**Pseudomonas putida PP_0333 Putative ATP-dependent zinc protease domain-containing protein [Q88R01]**

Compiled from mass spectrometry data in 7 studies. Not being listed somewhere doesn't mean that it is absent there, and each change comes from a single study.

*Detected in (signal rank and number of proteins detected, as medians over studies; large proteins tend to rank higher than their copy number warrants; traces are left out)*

- cultured cells  no. 1300 of 2100 (5 studies, 920 to 1400)

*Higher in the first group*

- Pseudomonas putida KT2440 CRISPRi strains engineered for isoprenol production; CRISPRi PP_0368+PP_0437 vs control strain: 2.4-fold (n=3)
- Pseudomonas putida KT2440 CRISPRi strains engineered for isoprenol production; CRISPRi PP_0368+PP_0751+PP_0812 vs control strain: 1.8-fold (n=3)
- Pseudomonas putida KT2440 cells in early exponential growth; 30 mM NaF vs no NaF in PP_3125 deletion: 2.2-fold (n=3)
- Pseudomonas putida KT2440 cells in early exponential growth; 0.2 mM NaF vs no NaF in crcB deletion: 3.3-fold (n=3)
- rhamnolipid-producing Pseudomonas putida JAG1 (KT2440 derivative) cells grown in M9 mineral medium; acetate vs glucose as sole carbon source: 2.6-fold (n=5)

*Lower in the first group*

- Pseudomonas putida KT2440 wild-type cells carrying plasmid pTE518; 1 g/L isoprenol vs glucose: 6.9-fold (n=2)
- Pseudomonas putida KT2440 wild-type cells carrying plasmid pTE518; 2 g/L isoprenol vs glucose: 8.5-fold (n=2)
- Pseudomonas putida KT2440 CRISPRi strains engineered for isoprenol production; CRISPRi PP_0368+PP_0812+PP_0813+PP_0815 vs control strain: 2.2-fold (n=3)
- Pseudomonas putida KT2440 CRISPRi strains engineered for isoprenol production; CRISPRi PP_0813+PP_0814+PP_0815 vs control strain: 2.3-fold (n=3)
- Pseudomonas putida KT2440 cells; 50 uM PQQ vs DMSO, start-phase culture: 4.9-fold (n=4)